Hyaluronan/mRNA-binding protein domain-containing protein (5569984) in Aedes aegypti

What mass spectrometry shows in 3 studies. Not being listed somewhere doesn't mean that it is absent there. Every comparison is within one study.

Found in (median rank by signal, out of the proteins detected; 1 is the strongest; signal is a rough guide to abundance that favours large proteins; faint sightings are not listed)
midgut	#280 of 2900 (1 study)
Aag-2 cells	#400 of 1400 (1 study)
testis (Aedes aegypti with Wolbachia pipientis)	#750 of 2400 (1 study)
Aag-2 cells (Aedes aegypti with Chikungunya virus)	#650 of 1300 (1 study)

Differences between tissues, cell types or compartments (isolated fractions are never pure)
Aedes aegypti; early embryo vs testis: quantified only in testis (n=3)